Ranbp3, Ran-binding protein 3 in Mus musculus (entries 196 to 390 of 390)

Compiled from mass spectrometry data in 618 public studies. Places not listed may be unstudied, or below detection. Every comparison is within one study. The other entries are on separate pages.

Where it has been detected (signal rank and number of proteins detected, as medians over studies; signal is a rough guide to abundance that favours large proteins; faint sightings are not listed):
• macrophages — rank 2200 of 5500 (2 studies, 2100 to 2200)
• cortex — rank 2200 of 5400 (2 studies, 1700 to 2600)
• splenic red pulp macrophages — rank 2400 of 6400 (1 study)
• midbrain — rank 2100 of 5100 (1 study)
• hepatocytes — rank 2400 of 6600 (3 studies, 1200 to 3800)
• nucleus accumbens — rank 2200 of 5400 (1 study)
• nucleus pulposus — rank 2000 of 4300 (1 study)
• Paneth cells (Mus musculus with Salmonella enterica) — rank 2100 of 4600 (1 study)
• sciatic nerve — rank 2400 of 6400 (5 studies, 1800 to 3200)
• colon — rank 2100 of 4800 (7 studies, 1600 to 4600)
• brain — rank 2300 of 5600 (35 studies, middle half 1900 to 2900)
• striatum — rank 2300 of 5700 (7 studies, 1300 to 3400)
• C2C12 myotubes — rank 1900 of 3700 (4 studies, 710 to 3700)
• peripheral nerve — rank 1700 of 2900 (1 study)
• hippocampal neurons — rank 2700 of 7300 (2 studies, 1900 to 3500)
• pancreas — rank 2700 of 7400 (2 studies, 2300 to 3100)
• cardiac endothelial cells — rank 1500 of 2100 (1 study)
• adipose tissue — rank 2600 of 6500 (1 study)
• forepaw — rank 1900 of 3500 (1 study)
• epididymal white adipose tissue — rank 2300 of 5500 (4 studies, 2300 to 3200)
• lens — rank 1800 of 3100 (2 studies, 1700 to 1900)
• alveolar macrophages — rank 2100 of 4000 (1 study)
• glomerulus — rank 2300 of 5100 (4 studies, 1700 to 2700)
• KP-1 cells — rank 2000 of 3600 (1 study)
• γδT17 cells — rank 2500 of 6100 (1 study)
• right atrium — rank 2400 of 5500 (2 studies)
• lung — rank 2600 of 6000 (16 studies, middle half 2000 to 3200)
• colon (Mus musculus with Citrobacter rodentium) — rank 2300 of 4700 (1 study)
• oocytes and preimplantation embryos — rank 1700 of 2600 (1 study)
• primary neurons — rank 3200 of 9200 (1 study)
• gonadal white adipocytes — rank 3000 of 7600 (1 study)
• back skin — rank 2000 of 3600 (1 study)
• left atrium — rank 2500 of 5300 (2 studies, 2300 to 2600)
• intestinal crypts — rank 2100 of 3800 (2 studies, 1900 to 2300)
• right ventricle — rank 2400 of 4900 (2 studies, 2300 to 2500)
• quadriceps muscle — rank 2200 of 4000 (1 study)
• cortico-hippocampal neurons — rank 2100 of 3800 (1 study)
• large intestine — rank 2900 of 7300 (1 study)
• mesangial cells — rank 2000 of 3500 (1 study)
• tendon — rank 2100 of 3600 (1 study)
• hippocampus — rank 2400 of 4900 (28 studies, middle half 1900 to 2800)
• sublingual gland — rank 2200 of 3900 (1 study)
• Hoxb8-derived neutrophils — rank 2200 of 3900 (1 study)
• left ventricle — rank 2400 of 4800 (2 studies, 2400 to 2500)
• small intestine epithelium — rank 2300 of 4200 (2 studies)
• soleus muscle — rank 2500 of 4900 (2 studies, 2400 to 2600)
• granulosa cells — rank 2000 of 3200 (1 study)
• circle of Willis — rank 2200 of 4000 (1 study)
• hippocampal CA pyramidal cell layer — rank 2200 of 3800 (1 study)
• kidney — rank 2700 of 5900 (15 studies, middle half 2600 to 3500)
• blood myeloid cells — rank 2800 of 6000 (1 study)
• brainstem — rank 2500 of 5000 (2 studies, 2300 to 2800)
• spinal cord — rank 2700 of 5400 (2 studies, 2200 to 3100)
• liver — rank 2700 of 5300 (57 studies, middle half 2100 to 3000)
• ileum — rank 2900 of 6100 (1 study)
• muscle-tendon junction — rank 2200 of 3400 (1 study)
• proximal colon — rank 2900 of 5900 (1 study)
• small intestine — rank 2900 of 6000 (2 studies, 2200 to 3500)
• heart — rank 2600 of 4800 (13 studies, middle half 1700 to 2800)
• prostate — rank 2100 of 3100 (2 studies, 2000 to 2200)
• gonadal adipose tissue — rank 3000 of 6400 (1 study)
• colon epithelial cells — rank 2800 of 5800 (4 studies, 1100 to 3500)
• subcutaneous white adipose tissue — rank 2900 of 6100 (3 studies, 2100 to 3500)
• submandibular gland — rank 2300 of 3900 (1 study)
• heart left ventricle — rank 2700 of 5000 (3 studies, 2000 to 2700)
• jejunum — rank 2800 of 5400 (3 studies, 1700 to 3700)
• distal colon — rank 2900 of 6000 (1 study)
• late 2-cell embryo — rank 2800 of 5200 (2 studies, 2500 to 3000)
• brain endothelial cells — rank 2500 of 4300 (5 studies, 1400 to 3400)
• MII oocytes — rank 2800 of 5200 (2 studies, 2500 to 3000)
• brown adipose tissue — rank 2900 of 5600 (6 studies, 510 to 4300)
• calvarial osteoblasts — rank 2700 of 4800 (1 study)
• skeletal muscle — rank 2500 of 3800 (5 studies, 2100 to 3700)
• late 1-cell embryo — rank 2900 of 5200 (2 studies, 2600 to 3300)
• pericytes — rank 2900 of 5000 (1 study)
• visceral adipose tissue — rank 3300 of 6400 (2 studies, 2500 to 4200)
• corpus callosum — rank 3000 of 5100 (2 studies)
• intestinal epithelial cells — rank 3700 of 7300 (1 study)
• aorta — rank 2900 of 4600 (2 studies, 2600 to 3300)
• primary hepatocytes — rank 3100 of 4900 (2 studies, 3000 to 3300)
• subcutaneous adipose tissue — rank 4200 of 8700 (1 study)
• kidney tubules — rank 3600 of 6100 (2 studies, 2900 to 4300)
• mammary xenograft tumor (Homo sapiens with Mus musculus) — rank 5300 of 8100 (1 study)

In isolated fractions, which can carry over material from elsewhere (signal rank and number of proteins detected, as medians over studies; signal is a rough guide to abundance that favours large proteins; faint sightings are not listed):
• retina outer nuclear layer, outer nuclear layer — rank 440 of 3200 (1 study)
• MC38 cells, culture medium — rank 390 of 1800 (1 study)
• MH-S cells, extracellular vesicles — rank 620 of 4300 (1 study)
• hepatic stellate cells, cytosol — rank 550 of 3100 (1 study)
• early differentiated embryonic stem cells, chromatin — rank 710 of 4200 (1 study)
• mesothelial cells, cytosol — rank 730 of 4200 (1 study)
• dental epithelium, nucleus — rank 520 of 2000 (1 study)
• bone marrow, cytoplasm — rank 1000 of 7300 (1 study)
• iKras PDAC cells, OOPS organic phase — rank 630 of 2600 (1 study)
• small intestinal epithelial cells, cytosol — rank 880 of 4900 (1 study)
• epiblast stem cells, chromatin — rank 830 of 4000 (1 study)
• embryonic stem cells, chromatin — rank 860 of 3500 (3 studies, 720 to 1200)
• cerebral cortex, cytosol — rank 1400 of 8200 (1 study)
• primary myoblasts, cytoplasm — rank 1100 of 3800 (1 study)
• embryonic stem cells, nucleus — rank 1400 of 6700 (1 study)
• hippocampus, cytosol — rank 1600 of 7800 (1 study)
• bone marrow neutrophils, neutrophil extracellular traps — rank 1200 of 4600 (1 study)
• C2C12 cells, cytoplasm — rank 1600 of 6900 (1 study)
• cortical neuron soma, soma — rank 1700 of 5800 (1 study)
• brain microvessels, microvascular fragments — rank 2300 of 9100 (1 study)
• gonadal white adipocytes, culture medium — rank 2000 of 6900 (1 study)
• bone marrow, membranes — rank 2400 of 8900 (1 study)

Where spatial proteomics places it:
• endoplasmic reticulum (UniProt gives cytoplasm and nucleus) — cortical neurons, primary neurons
• cytoplasm — liver

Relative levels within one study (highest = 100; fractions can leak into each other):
• glomerular endothelial cells 100, mesangial cells 53, podocytes 21
• thymus 100, spleen 67, lung 21
• blastocyst 100, morula 59, 8-cell embryo 55, 4-cell embryo 49, down to late 1-cell embryo 44
• microglia 100, BV-2 cells 41, cultured microglia 22
• fractions of neural stem cells: cytosol 100, whole 53, nucleus 6

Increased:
• trametinib plus nintedanib (3 days) vs untreated, in secreted proteins in concentrated culture supernatant of mouse 9091 pancreatic cancer cells: 1.9-fold (n=3)
• trametinib plus nintedanib (7 days) vs untreated, in secreted proteins in concentrated culture supernatant of mouse 9091 pancreatic cancer cells: 1.8-fold (n=3)
• blastocyst vs full-grown oocyte, in blastocysts from C57BL/6J female x PWK/PhJ male mice, cultured in vitro from 8-cell embryos vs full-grown oocytes of C57BL/6J female mice: 12-fold (n=2)
• neonatal vs normal-hearing adult, in cochleae of male BALB/c mice vs cochleae of adult male BALB/c mice: 2.9-fold (n=3)
• 4 weeks high-fat diet then 4 weeks chow vs 8 weeks regular chow, in epididymal visceral white adipose tissue of mice: 2.4-fold (n=5)
• unilateral ureteral obstruction vs sham operation, in kidney of adult mice: 2.2-fold (n=5)
• hepatocyte-specific Atg7 knockout vs control, in cytoplasmic fraction of livers from 3-month-old C57BL/6 mice: 1.9-fold

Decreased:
• wild-type C. rodentium-attached cells (6 dpi) vs uninfected, in EpCAM+ colonic epithelial cells sorted from distal colon of C57BL/6 mice: 2-fold (n=3)
• CRM12 C. rodentium-attached cells (6 dpi) vs uninfected, in EpCAM+ colonic epithelial cells sorted from distal colon of C57BL/6 mice: 2.1-fold (n=3)
• C. rodentium-attached vs non-attached cells, wild-type infection at 6 dpi, in EpCAM+ colonic epithelial cells sorted from distal colon of C57BL/6 mice: 1.7-fold (n=3)
• C. rodentium-attached vs non-attached cells, CRM12 infection at 6 dpi, in EpCAM+ colonic epithelial cells sorted from distal colon of C57BL/6 mice: 1.4-fold (n=3)
• NMDA-induced chemical LTD vs untreated, in primary cortical neurons cultured from E16.5 C57BL/6 mouse embryos: 1.3-fold (n=4)
• CYLD-deficient vs wild-type, day 3 of reprogramming, in mouse embryonic fibroblasts and early iPSC colonies during reprogramming with Yamanaka factors: 1.6-fold (n=3)
• CYLD-deficient vs wild-type, day 4 of reprogramming, in mouse embryonic fibroblasts and early iPSC colonies during reprogramming with Yamanaka factors: 1.7-fold (n=3)
• 4 weeks vs 1 week of age, in kidney of C57BL/6J mice: 1.7-fold (n=10)
• 4F mini-oocytes (day 21) vs in vivo fully grown oocytes, in oocyte-like cells (mini-oocytes) induced in culture from mouse embryonic stem cells vs fully grown oocytes collected from ovaries of mice: 2.9-fold (n=3)
• beta-cell Vps41 knockout vs floxed control, in pancreatic islets of female mice: 1.5-fold (n=3)
• 24 h 2D culture of primary hepatocytes vs whole liver, in primary hepatocytes isolated from liver of adult male C57BL/6NTac mice and 2D-cultured vs liver of adult male C57BL/6NTac mice: 2-fold (n=8)

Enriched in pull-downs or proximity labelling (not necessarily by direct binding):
• MECP2 BioID pull-down vs luciferase BioID control, in BioID streptavidin pull-downs from cultured mouse cortical neurons: 3-fold (n=3)
• mTurbo-RBM7 (10 min biotin) vs untagged cells (10 min biotin), in streptavidin pull-downs from mouse embryonic stem cells: 4.3-fold (n=3)
• MCM2-TurboID pull-down vs control, in streptavidin pull-downs of biotinylated proteins from S-phase synchronized mouse NIH3T3 cells: quantified only in MCM2 (n=2)
• POLE3-TurboID pull-down vs control, in streptavidin pull-downs of biotinylated proteins from S-phase synchronized mouse NIH3T3 cells: quantified only in POLE3 (n=2)
• POLE4-TurboID pull-down vs control, in streptavidin pull-downs of biotinylated proteins from S-phase synchronized mouse NIH3T3 cells: quantified only in POLE4 (n=2)

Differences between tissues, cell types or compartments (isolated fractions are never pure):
• brain capillary fraction vs whole brain lysate, in Mus musculus: 2.1-fold lower (n=4)
• GFP-positive interneurons vs GFP-negative cells, both sham, in Mus musculus: 2.2-fold higher (n=6)
• dentate gyrus granule cells vs CA pyramidal cells, in Mus musculus: 1.7-fold higher (n=2)
• nuclear extract vs cytosolic fraction, in fractions of E14 mouse embryonic stem cells: 8.7-fold lower (n=2)
• kidney vs brain, in Mus musculus: 1.4-fold lower (n=2)
• kidney vs liver, ZT7, in Mus musculus nuclear extract: 1.5-fold higher (n=3)
• Lgr5-high cells vs Lgr5-low cells, in Mus musculus: 1.8-fold higher (n=12)
• lung vs kidney, in Mus musculus: quantified only in lung (n=3)
• lung vs liver, ZT7, in Mus musculus nuclear extract: 2.7-fold higher (n=3)
• nucleus vs whole cell input, in mouse neural stem cells: 8.4-fold lower (n=4)
• nucleus vs cytosol, in mouse neural stem cells: 16-fold lower (n=4)
• podocytes vs endothelial cells, in Mus musculus: 3.7-fold lower (n=5)
• outer nuclear layer vs photoreceptor segments, in control mice, in Mus musculus: 3.8-fold higher (n=6)
• epithelial cell-enriched fraction vs whole jejunum tissue, in Mus musculus: 1.8-fold lower (n=9)

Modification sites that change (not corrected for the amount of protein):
• S146 phosphorylation (Q9CT10): JAK2 V617F vs wild-type JAK2, both untreated, in mouse Ba/F3 pro-B cells expressing JAK2: 1.9-fold higher (n=4)
• S146 phosphorylation (Q9CT10): EPO vs untreated, wild-type JAK2, in mouse Ba/F3 pro-B cells expressing JAK2: 1.7-fold higher (n=4)
• S146 phosphorylation (Q9CT10): pilocarpine-induced status epilepticus vs mock treatment, both 4 h after, diazepam given to both, in hippocampus of adult male C57BL/6N mice: 1.3-fold higher (n=4)
• S148 phosphorylation (Q9CT10): insulin (100 nM, 10 min) vs no insulin, in control cells, in mouse 3T3-L1 adipocytes differentiated in culture: 1.6-fold higher (n=6)
• S148 phosphorylation (Q9CT10): insulin (100 nM, 10 min) vs no insulin, in MPQ-treated cells, in mouse 3T3-L1 adipocytes differentiated in culture: 1.7-fold higher (n=4)
• S148 phosphorylation (Q9CT10): EPO vs untreated, wild-type JAK2, in mouse Ba/F3 pro-B cells expressing JAK2: 3.5-fold higher (n=4)
• S148 phosphorylation (Q9CT10): ruxolitinib and EPO vs EPO alone, wild-type JAK2, in mouse Ba/F3 pro-B cells expressing JAK2: 2.6-fold lower (n=4)
• S148 phosphorylation (Q9CT10): 1 h of epiblast-like cell induction vs untreated, in mouse embryonic stem cells (E14TG2a) differentiated towards epiblast-like cells: 3.1-fold higher (n=4)
• S150 phosphorylation (Q9CT10): ruxolitinib and EPO vs EPO alone, wild-type JAK2, in mouse Ba/F3 pro-B cells expressing JAK2: 1.6-fold higher (n=4)
• S150 phosphorylation (Q9CT10): pilocarpine-induced status epilepticus vs mock treatment, both 4 h after, diazepam given to both, in hippocampus of adult male C57BL/6N mice: 2-fold higher (n=4)
• S257 phosphorylation (Q9CT10): day 3 vs day 1 after plating, wild-type Erk1, in mouse NIH3T3 cell clones stably expressing human Erk1: 2.1-fold lower (n=3)
• S277 phosphorylation (Q9CT10): JAK2 V617F vs wild-type JAK2, both untreated, in mouse Ba/F3 pro-B cells expressing JAK2: 3-fold lower (n=4)
• S277 phosphorylation (Q9CT10): HBSS starvation (1 h) vs fed DMEM, in ULK1-re-expressing cells, in ULK1/ULK2 double knockout mouse embryonic fibroblasts: 1.6-fold higher (n=5)
• S277 phosphorylation (Q9CT10): 32 °C vs 37 °C, both in 350 mOsm/l medium, in quiescent primary lung fibroblasts from mice, grown to confluence in culture: 2.3-fold lower (n=2)
• S279 phosphorylation (Q9CT10): HBSS starvation (1 h) vs fed DMEM, in ULK1-re-expressing cells, in ULK1/ULK2 double knockout mouse embryonic fibroblasts: 2.9-fold higher (n=5)
• S283 phosphorylation (Q9CT10): BCNU and auranofin (2 h) vs untreated, both stimulated with insulin, in 3T3-L1 adipocytes differentiated in culture from fibroblasts: 2-fold higher (n=4)
• S283 phosphorylation (Q9CT10): chronic insulin vs untreated, both insulin-stimulated, in mouse 3T3-L1 adipocytes differentiated in culture: 2.5-fold lower (n=4)
• S283 phosphorylation (Q9CT10): chronic insulin vs untreated, both unstimulated, in mouse 3T3-L1 adipocytes differentiated in culture: 3-fold lower (n=4)
• S32 phosphorylation (Q9CT10): chronic insulin vs untreated, both insulin-stimulated, in mouse 3T3-L1 adipocytes differentiated in culture: 1.5-fold higher (n=4)
• S32 phosphorylation (Q9CT10): day 3 vs day 1 after plating, Erk1 R84H, in mouse NIH3T3 cell clones stably expressing human Erk1: 3.1-fold higher (n=3)
• S33 phosphorylation (Q9CT10): 4OHT induction of cRAF-ErT2 (2 h) vs non-induced, both with DMSO, in Erk1-knockout, Erk2-null mouse embryonic stem cells expressing analogue-sensitive Erk2 Q103A and inducible cRAF-ErT2: 1.4-fold lower (n=3)
• S33 phosphorylation (Q9CT10): Fgfr2 lacking exon 18 fused to Bicc1 vs full-length Fgfr2 fused to Bicc1, in mouse NMuMG mammary epithelial cells stably expressing the indicated construct: 1.8-fold lower (n=3)
• S40 phosphorylation (Q9CT10): EPO vs untreated, wild-type JAK2, in mouse Ba/F3 pro-B cells expressing JAK2: 1.9-fold higher (n=4)
• S40 phosphorylation (Q9CT10): ruxolitinib and EPO vs EPO alone, wild-type JAK2, in mouse Ba/F3 pro-B cells expressing JAK2: 1.7-fold lower (n=4)
• S40 phosphorylation (Q9CT10): P301S (PS19) tauopathy model vs wild type, in brain (anterior left hemisphere) of mice: 1.7-fold lower (n=4)
• S463 phosphorylation (Q9CT10): ErbB2 knock-in with ERRα knockout vs wild type, in hearts of 15-week-old male FVB mice: 2.5-fold higher (n=5)
• S463 phosphorylation (Q9CT10): day 3 vs day 1 after plating, Erk1 R84H, in mouse NIH3T3 cell clones stably expressing human Erk1: 1.9-fold higher (n=3)
• S58 phosphorylation (Q9CT10): insulin stimulation vs no insulin, both untreated, in 3T3-L1 adipocytes differentiated in culture from fibroblasts: 4.5-fold higher (n=4)
• S58 phosphorylation (Q9CT10): insulin (100 nM, 10 min) vs no insulin, in control cells, in mouse 3T3-L1 adipocytes differentiated in culture: 5.2-fold higher (n=6)
• S58 phosphorylation (Q9CT10): insulin (100 nM, 10 min) vs no insulin, in chronic insulin-treated cells, in mouse 3T3-L1 adipocytes differentiated in culture: 5.4-fold higher (n=4)
• S58 phosphorylation (Q9CT10): insulin (100 nM, 10 min) vs no insulin, in dexamethasone-treated cells, in mouse 3T3-L1 adipocytes differentiated in culture: 4.2-fold higher (n=4)
• S58 phosphorylation (Q9CT10): insulin (100 nM, 10 min) vs no insulin, in TNF-treated cells, in mouse 3T3-L1 adipocytes differentiated in culture: 5.6-fold higher (n=4); this study has 2 more such comparisons
• S58 phosphorylation (Q9CT10): ruxolitinib and EPO vs EPO alone, wild-type JAK2, in mouse Ba/F3 pro-B cells expressing JAK2: 3.7-fold lower (n=4)
• S58 phosphorylation (Q9CT10): HBSS starvation (1 h) vs fed DMEM, in ULK1-re-expressing cells, in ULK1/ULK2 double knockout mouse embryonic fibroblasts: 3.9-fold lower (n=5)
• S58 phosphorylation (Q9CT10): 1-NM-PP1 vs DMSO pretreatment, both with 4OHT induction, in Erk1-knockout, Erk2-null mouse embryonic stem cells expressing analogue-sensitive Erk2 Q103A and inducible cRAF-ErT2: 2-fold lower (n=3)
• S58 phosphorylation (Q9CT10): Fgfr2 lacking exon 18 vs full-length Fgfr2, in mouse NMuMG mammary epithelial cells stably expressing the indicated construct: 1.5-fold higher (n=4)
• S58 phosphorylation (Q9CT10): norepinephrine (30 min) vs untreated, in isolated pancreatic islets of mice: 1.3-fold lower (n=3)
• S62 phosphorylation (Q9CT10): Ybx1 shRNA knockdown vs non-targeting shRNA, in mouse Ba/F3 pro-B cells expressing JAK2 V617F: 2.3-fold lower (n=4)
• S62 phosphorylation (Q9CT10): 1-NM-PP1 vs DMSO pretreatment, both with 4OHT induction, in Erk1-knockout, Erk2-null mouse embryonic stem cells expressing analogue-sensitive Erk2 Q103A and inducible cRAF-ErT2: 1.5-fold lower (n=3)
• T165 phosphorylation (Q9CT10): insulin (100 nM, 10 min) vs no insulin, in control cells, in mouse 3T3-L1 adipocytes differentiated in culture: 5.5-fold higher (n=6)
• T165 phosphorylation (Q9CT10): insulin (100 nM, 10 min) vs no insulin, in dexamethasone-treated cells, in mouse 3T3-L1 adipocytes differentiated in culture: 4.4-fold higher (n=4)
• T165 phosphorylation (Q9CT10): insulin (100 nM, 10 min) vs no insulin, in TNF-treated cells, in mouse 3T3-L1 adipocytes differentiated in culture: 3.7-fold higher (n=4)
• T165 phosphorylation (Q9CT10): insulin (100 nM, 10 min) vs no insulin, in MPQ-treated cells, in mouse 3T3-L1 adipocytes differentiated in culture: 4.8-fold higher (n=4); this study has 4 more such comparisons
• T56 phosphorylation (Q9CT10): JAK2 V617F vs wild-type JAK2, both untreated, in mouse Ba/F3 pro-B cells expressing JAK2: 2.6-fold higher (n=4)
• T56 phosphorylation (Q9CT10): HBSS starvation (1 h) vs fed DMEM, in ULK1-re-expressing cells, in ULK1/ULK2 double knockout mouse embryonic fibroblasts: 4.2-fold lower (n=5)
• T60 phosphorylation (Q9CT10): norepinephrine (30 min) vs untreated, in isolated pancreatic islets of mice: 1.4-fold lower (n=3)